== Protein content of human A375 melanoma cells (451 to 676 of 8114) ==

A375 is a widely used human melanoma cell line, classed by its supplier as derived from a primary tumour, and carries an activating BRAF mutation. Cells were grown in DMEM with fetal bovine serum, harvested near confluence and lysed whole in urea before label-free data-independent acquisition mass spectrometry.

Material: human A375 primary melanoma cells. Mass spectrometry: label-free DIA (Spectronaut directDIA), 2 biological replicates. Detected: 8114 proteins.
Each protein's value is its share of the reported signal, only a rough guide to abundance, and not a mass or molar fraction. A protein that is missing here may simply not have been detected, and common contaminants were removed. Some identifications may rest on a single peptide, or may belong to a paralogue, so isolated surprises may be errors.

rank,gene,protein id,protein,amount (ppm)
451,ATP5MG,O75964,"ATP synthase F(0) complex subunit g, mitochondrial",430
452,QDPR,P09417,Dihydropteridine reductase,430
453,PCMT1,P22061,Protein-L-isoaspartate(D-aspartate) O-methyltransferase,430
454,FBL,P22087,rRNA 2'-O-methyltransferase fibrillarin,430
455,FH,P07954,"Fumarate hydratase, mitochondrial",430
456,DLST,P36957,"Dihydrolipoyllysine-residue succinyltransferase component of 2-oxoglutarate dehydrogenase complex, mitochondrial",430
457,RPS24,P62847,Small ribosomal subunit protein eS24,420
458,PDHB,P11177,"Pyruvate dehydrogenase E1 component subunit beta, mitochondrial",420
459,SPTAN1,Q13813,"Spectrin alpha chain, non-erythrocytic 1",420
460,CMPK1,P30085,UMP-CMP kinase,420
461,PSMA3,P25788,Proteasome subunit alpha type-3,420
462,PSMC4,P43686,26S proteasome regulatory subunit 6B,420
463,VAT1,Q99536,Synaptic vesicle membrane protein VAT-1 homolog,420
464,CBR1,P16152,Carbonyl reductase [NADPH] 1,420
465,DDX3Y,O15523,ATP-dependent RNA helicase DDX3Y,420
466,MYG1,Q9HB07,MYG1 exonuclease,420
467,AHSA1,O95433,Activator of 90 kDa heat shock protein ATPase homolog 1,420
468,GDI1,P31150,Rab GDP dissociation inhibitor alpha,420
469,SRI,P30626,Sorcin,410
470,RHOA,P61586,Transforming protein RhoA,410
471,BRIP1,Q9BX63,Fanconi anemia group J protein,410
472,PRMT1,Q99873,Protein arginine N-methyltransferase 1,410
473,PPP2CB,P62714,Serine/threonine-protein phosphatase 2A catalytic subunit beta isoform,410
474,MAT2B,Q9NZL9,Methionine adenosyltransferase 2 subunit beta,410
475,MTHFD2,P13995,"Bifunctional methylenetetrahydrofolate dehydrogenase/cyclohydrolase, mitochondrial",410
476,AK5,Q9Y6K8,Adenylate kinase isoenzyme 5,410
477,HSD17B4,P51659,Peroxisomal multifunctional enzyme type 2,410
478,RPL21,P46778,Large ribosomal subunit protein eL21,410
479,PGAM5,Q96HS1,"Serine/threonine-protein phosphatase PGAM5, mitochondrial",410
480,PFDN2,Q9UHV9,Prefoldin subunit 2,410
481,EIF2S3,P41091,Eukaryotic translation initiation factor 2 subunit 3,400
482,PPP2R1A,P30153,Serine/threonine-protein phosphatase 2A 65 kDa regulatory subunit A alpha isoform,400
483,MSN,P26038,Moesin,400
484,SF3B1,O75533,Splicing factor 3B subunit 1,400
485,TALDO1,P37837,Transaldolase,400
486,ERH,P84090,Enhancer of rudimentary homolog,400
487,MYBBP1A,Q9BQG0,Myb-binding protein 1A,390
488,COX17,Q14061,Cytochrome c oxidase copper chaperone,390
489,LONP1,P36776,"Lon protease homolog, mitochondrial",390
490,EEF1D,P29692,Elongation factor 1-delta,390
491,AIP,O00170,AH receptor-interacting protein,390
492,IARS2,Q9NSE4,"Isoleucine--tRNA ligase, mitochondrial",390
493,DSTN,P60981,Destrin,390
494,DAZAP1,Q96EP5,DAZ-associated protein 1,390
495,CACNG6,Q9BXT2,Voltage-dependent calcium channel gamma-6 subunit,390
496,UQCRC2,P22695,"Cytochrome b-c1 complex subunit 2, mitochondrial",390
497,EIF4EBP1,Q13541,Eukaryotic translation initiation factor 4E-binding protein 1,390
498,CTTN,Q14247,Src substrate cortactin,390
499,HK1,P19367,Hexokinase-1,390
500,CARS1,P49589,"Cysteine--tRNA ligase, cytoplasmic",390
501,SEPTIN7,Q16181,Septin-7,390
502,SERPINB6,P35237,Serpin B6,380
503,PPP1CA,P62136,Serine/threonine-protein phosphatase PP1-alpha catalytic subunit,380
504,MYL6B,P14649,Myosin light chain 6B,380
505,HNRNPH3,P31942,Heterogeneous nuclear ribonucleoprotein H3,380
506,SERPINH1,P50454,Serpin H1,380
507,PSMD11,O00231,26S proteasome non-ATPase regulatory subunit 11,380
508,DNM2,P50570,Dynamin-2,380
509,RAB11B,Q15907,Ras-related protein Rab-11B,380
510,TMPO,P42166,"Lamina-associated polypeptide 2, isoform alpha",380
511,TOMM22,Q9NS69,Mitochondrial import receptor subunit TOM22 homolog,380
512,ERP29,P30040,Endoplasmic reticulum resident protein 29,380
513,NDUFS3,O75489,"NADH dehydrogenase [ubiquinone] iron-sulfur protein 3, mitochondrial",380
514,GLUD1,P00367,"Glutamate dehydrogenase 1, mitochondrial",380
515,CNPY2,Q9Y2B0,Protein canopy homolog 2,370
516,MVP,Q14764,Major vault protein,370
517,RBM39,Q14498,RNA-binding protein 39,370
518,RCN1,Q15293,Reticulocalbin-1,370
519,RARS1,P54136,"Arginine--tRNA ligase, cytoplasmic",370
520,ECHS1,P30084,"Enoyl-CoA hydratase, mitochondrial",370
521,RTN4,Q9NQC3,Reticulon-4,370
522,ATOX1,O00244,Copper transport protein ATOX1,370
523,SUMO3,P55854,Small ubiquitin-related modifier 3,370
524,ZBTB37,Q5TC79,Zinc finger and BTB domain-containing protein 37,370
525,RBM14,Q96PK6,RNA-binding protein 14,370
526,PGM2,Q96G03,Phosphopentomutase,370
527,PSMB7,Q99436,Proteasome subunit beta type-7,370
528,FUS,P35637,RNA-binding protein FUS,370
529,ANP32E,Q9BTT0,Acidic leucine-rich nuclear phosphoprotein 32 family member E,370
530,ADSS2,P30520,Adenylosuccinate synthetase isozyme 2,360
531,DARS2,Q6PI48,"Aspartate--tRNA ligase, mitochondrial",360
532,PDCD6,O75340,Programmed cell death protein 6,360
533,RRS1,Q15050,Ribosome biogenesis regulatory protein homolog,360
534,PSMB3,P49720,Proteasome subunit beta type-3,360
535,RNPEP,Q9H4A4,Aminopeptidase B,360
536,NARS1,O43776,"Asparagine--tRNA ligase, cytoplasmic",360
537,CTBP1,Q13363,C-terminal-binding protein 1,360
538,PSPC1,Q8WXF1,Paraspeckle component 1,360
539,PSMB4,P28070,Proteasome subunit beta type-4,360
540,PSMA5,P28066,Proteasome subunit alpha type-5,360
541,SNRPE,P62304,Small nuclear ribonucleoprotein E,360
542,RAB7A,P51149,Ras-related protein Rab-7a,360
543,COPE,O14579,Coatomer subunit epsilon,360
544,SF3B6,Q9Y3B4,Splicing factor 3B subunit 6,360
545,QARS1,P47897,Glutamine--tRNA ligase,350
546,HNRNPAB,Q99729,Heterogeneous nuclear ribonucleoprotein A/B,350
547,TGM2,P21980,Protein-glutamine gamma-glutamyltransferase 2,350
548,SRSF11,Q05519,Serine/arginine-rich splicing factor 11,350
549,CAPZA2,P47755,F-actin-capping protein subunit alpha-2,350
550,H1-10,Q92522,Histone H1.10,350
551,HARS1,P12081,"Histidine--tRNA ligase, cytoplasmic",350
552,AIFM1,O95831,"Apoptosis-inducing factor 1, mitochondrial",350
553,AP2B1,P63010,AP-2 complex subunit beta,350
554,RPN1,P04843,Dolichyl-diphosphooligosaccharide--protein glycosyltransferase subunit 1,350
555,IDH1,O75874,Isocitrate dehydrogenase [NADP] cytoplasmic,350
556,SORD,Q00796,Sorbitol dehydrogenase,350
557,MAP4,P27816,Microtubule-associated protein 4,350
558,FSCN1,Q16658,Fascin,350
559,ACAT1,P24752,"Acetyl-CoA acetyltransferase, mitochondrial",350
560,G3BP1,Q13283,Ras GTPase-activating protein-binding protein 1,350
561,NDUFV2,P19404,"NADH dehydrogenase [ubiquinone] flavoprotein 2, mitochondrial",350
562,TACC2,O95359,Transforming acidic coiled-coil-containing protein 2,350
563,ARCN1,P48444,Coatomer subunit delta,340
564,ATP5PO,P48047,"ATP synthase peripheral stalk subunit OSCP, mitochondrial",340
565,GNB1,P62873,Guanine nucleotide-binding protein G(I)/G(S)/G(T) subunit beta-1,340
566,GLRX3,O76003,Glutaredoxin-3,340
567,LRPPRC,P42704,"Leucine-rich PPR motif-containing protein, mitochondrial",340
568,ARHGAP1,Q07960,Rho GTPase-activating protein 1,340
569,NUDT5,Q9UKK9,ADP-sugar pyrophosphatase,340
570,LUC7L2,Q9Y383,Putative RNA-binding protein Luc7-like 2,340
571,UQCRC1,P31930,"Cytochrome b-c1 complex subunit 1, mitochondrial",340
572,IDH3A,P50213,"Isocitrate dehydrogenase [NAD] subunit alpha, mitochondrial",340
573,DDX5,P17844,Probable ATP-dependent RNA helicase DDX5,340
574,PSMD7,P51665,26S proteasome non-ATPase regulatory subunit 7,340
575,HNRNPUL1,Q9BUJ2,Heterogeneous nuclear ribonucleoprotein U-like protein 1,340
576,ACSL3,O95573,Fatty acid CoA ligase Acsl3,340
577,IGF2BP2,Q9Y6M1,Insulin-like growth factor 2 mRNA-binding protein 2,340
578,TXNRD1,Q16881,"Thioredoxin reductase 1, cytoplasmic",340
579,LRRC47,Q8N1G4,Leucine-rich repeat-containing protein 47,340
580,TPT1,P13693,Translationally-controlled tumor protein,340
581,RPS15,P62841,Small ribosomal subunit protein uS19,340
582,GET3,O43681,ATPase GET3,340
583,LETM1,O95202,Mitochondrial proton/calcium exchanger protein,340
584,ACTR3,P61158,Actin-related protein 3,340
585,S100A1,P23297,Protein S100-A1,340
586,COLGALT1,Q8NBJ5,Procollagen galactosyltransferase 1,340
587,PAFAH1B2,P68402,Platelet-activating factor acetylhydrolase IB subunit alpha2,340
588,DDB1,Q16531,DNA damage-binding protein 1,340
589,SRP14,P37108,Signal recognition particle 14 kDa protein,340
590,DDX39A,O00148,ATP-dependent RNA helicase DDX39A,330
591,ARHGEF1,Q92888,Rho guanine nucleotide exchange factor 1,330
592,DLAT,P10515,"Dihydrolipoyllysine-residue acetyltransferase component of pyruvate dehydrogenase complex, mitochondrial",330
593,MTPN,P58546,Myotrophin,330
594,HDAC2,Q92769,Histone deacetylase 2,330
595,GALE,Q14376,UDP-glucose 4-epimerase,330
596,CBX3,Q13185,Chromobox protein homolog 3,330
597,CAPS,Q13938,Calcyphosin,330
598,STRAP,Q9Y3F4,Serine-threonine kinase receptor-associated protein,330
599,EIF3C,Q99613,Eukaryotic translation initiation factor 3 subunit C,330
600,NAMPT,P43490,Nicotinamide phosphoribosyltransferase,330
601,PYCR2,Q96C36,Pyrroline-5-carboxylate reductase 2,330
602,FEN1,P39748,Flap endonuclease 1,330
603,HDGFL2,Q7Z4V5,Hepatoma-derived growth factor-related protein 2,330
604,SPTBN1,Q01082,"Spectrin beta chain, non-erythrocytic 1",330
605,SUCLG2,Q96I99,"Succinate--CoA ligase [GDP-forming] subunit beta, mitochondrial",330
606,SFXN3,Q9BWM7,Sideroflexin-3,330
607,DEK,P35659,Protein DEK,330
608,SOD1,P00441,Superoxide dismutase [Cu-Zn],330
609,LPCAT2,Q7L5N7,Lysophosphatidylcholine acyltransferase 2,320
610,COPB1,P53618,Coatomer subunit beta,320
611,COPG2,Q9UBF2,Coatomer subunit gamma-2,320
612,MAT2A,P31153,S-adenosylmethionine synthase isoform type-2,320
613,TIMM13,Q9Y5L4,Mitochondrial import inner membrane translocase subunit Tim13,320
614,PSAT1,Q9Y617,Phosphoserine aminotransferase,320
615,ALDH7A1,P49419,Alpha-aminoadipic semialdehyde dehydrogenase,320
616,ATAD3A,Q9NVI7,ATPase family AAA domain-containing protein 3A,320
617,ANXA4,P09525,Annexin A4,320
618,MAGOHB,Q96A72,Protein mago nashi homolog 2,320
619,EIF2B1,Q14232,Translation initiation factor eIF2B subunit alpha,320
620,PSMA2,P25787,Proteasome subunit alpha type-2,320
621,SLC25A11,Q02978,Mitochondrial 2-oxoglutarate/malate carrier protein,320
622,USP14,P54578,Ubiquitin carboxyl-terminal hydrolase 14,320
623,SNRPF,P62306,Small nuclear ribonucleoprotein F,320
624,AIMP1,Q12904,Aminoacyl tRNA synthase complex-interacting multifunctional protein 1,320
625,UCHL5,Q9Y5K5,Ubiquitin carboxyl-terminal hydrolase isozyme L5,320
626,MYL12B/MYL12A,O14950,Myosin regulatory light chain 12B,320
627,WARS1,P23381,"Tryptophan--tRNA ligase, cytoplasmic",320
628,CTPS1,P17812,CTP synthase 1,320
629,LAMP1,P11279,Lysosome-associated membrane glycoprotein 1,320
630,UBE2I,P63279,SUMO-conjugating enzyme UBC9,320
631,DDX3X,O00571,ATP-dependent RNA helicase DDX3X,320
632,CTSB,P07858,Cathepsin B,320
633,GARS1,P41250,Glycine--tRNA ligase,320
634,BSG,P35613,Basigin,320
635,CNP,P09543,"2',3'-cyclic-nucleotide 3'-phosphodiesterase",310
636,BLMH,Q13867,Bleomycin hydrolase,310
637,ATP5PD,O75947,"ATP synthase peripheral stalk subunit d, mitochondrial",310
638,ATP5F1D,P30049,"ATP synthase F(1) complex subunit delta, mitochondrial",310
639,ALDH9A1,P49189,4-trimethylaminobutyraldehyde dehydrogenase,310
640,EIF3A,Q14152,Eukaryotic translation initiation factor 3 subunit A,310
641,SSB,P05455,Lupus La protein,310
642,RECQL,P46063,ATP-dependent DNA helicase Q1,310
643,NUCKS1,Q9H1E3,Nuclear ubiquitous casein and cyclin-dependent kinase substrate 1,310
644,IMMT,Q16891,MICOS complex subunit MIC60,310
645,CORO1B,Q9BR76,Coronin-1B,310
646,NANS,Q9NR45,N-acetylneuraminate-9-phosphate synthase,310
647,FKBP10,Q96AY3,Peptidyl-prolyl cis-trans isomerase FKBP10,310
648,DHX15,O43143,ATP-dependent RNA helicase DHX15,310
649,SNRNP200,O75643,U5 small nuclear ribonucleoprotein 200 kDa helicase,310
650,HDLBP,Q00341,Vigilin,310
651,RBM8A,Q9Y5S9,RNA-binding protein 8A,310
652,AIMP2,Q13155,Aminoacyl tRNA synthase complex-interacting multifunctional protein 2,310
653,BTF3,P20290,Transcription factor BTF3,310
654,OTUB1,Q96FW1,Ubiquitin thioesterase OTUB1,310
655,MTCH2,Q9Y6C9,Mitochondrial carrier homolog 2,310
656,ACP1,P24666,Low molecular weight phosphotyrosine protein phosphatase,310
657,ITPA,Q9BY32,Inosine triphosphate pyrophosphatase,310
658,COX4I1,P13073,"Cytochrome c oxidase subunit 4 isoform 1, mitochondrial",300
659,CHD4,Q14839,Chromodomain-helicase-DNA-binding protein 4,300
660,H1-0,P07305,Histone H1.0,300
661,RNMT,O43148,mRNA cap guanine-N(7) methyltransferase,300
662,RAP1B,P61224,Ras-related protein Rap-1b,300
663,VBP1,P61758,Prefoldin subunit 3,300
664,MRPL12,P52815,Large ribosomal subunit protein bL12m,300
665,PCNA,P12004,Proliferating cell nuclear antigen,300
666,ACTL6A,O96019,Actin-like protein 6A,300
667,NSUN2,Q08J23,RNA cytosine C(5)-methyltransferase NSUN2,300
668,PSMC3,P17980,26S proteasome regulatory subunit 6A,300
669,FKBP2,P26885,Peptidyl-prolyl cis-trans isomerase FKBP2,300
670,PTPA,Q15257,Serine/threonine-protein phosphatase 2A activator,300
671,PSMC5,P62195,26S proteasome regulatory subunit 8,300
672,PFKM,P08237,"ATP-dependent 6-phosphofructokinase, muscle type",300
673,H1-2,P16403,Histone H1.2,300
674,EIF4A3,P38919,Eukaryotic initiation factor 4A-III,300
675,INPP5F,Q9Y2H2,Phosphatidylinositide phosphatase SAC2,300
676,PSMD12,O00232,26S proteasome non-ATPase regulatory subunit 12,300